Bos taurus Actin binding LIM protein 1 (ABLIM1) [F1MI97]

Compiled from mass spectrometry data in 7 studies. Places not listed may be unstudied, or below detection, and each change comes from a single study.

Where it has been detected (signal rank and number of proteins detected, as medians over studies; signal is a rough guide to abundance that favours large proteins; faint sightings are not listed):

- arcuate nucleus	no. 490 of 4300 (1 study)
- rumen epithelium	no. 1300 of 3000 (1 study)
- testis	no. 1900 of 4400 (1 study)
- anterior pituitary	no. 2200 of 3800 (1 study)

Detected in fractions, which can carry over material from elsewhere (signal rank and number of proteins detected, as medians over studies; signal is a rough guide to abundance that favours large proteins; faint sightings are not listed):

- lens cortex, insoluble fraction	no. 210 of 1200 (1 study)
- lens cortex, soluble fraction	no. 170 of 710 (1 study)
- heart, mitochondria	no. 960 of 3500 (1 study)

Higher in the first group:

- primary bovine myoblast lines derived from skeletal muscle and expanded in culture; conventional differentiation medium vs undifferentiated myoblasts in myoblast medium: 4.4-fold (n=2)

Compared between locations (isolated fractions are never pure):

- insoluble fraction of lens cortex fiber cells from bovine lenses; outer cortex region 2 vs inner cortex: 1.8-fold higher (n=4)
- soluble fraction of lens cortex fiber cells from bovine lenses; outer cortex region 2 vs inner cortex: 1.9-fold higher (n=4)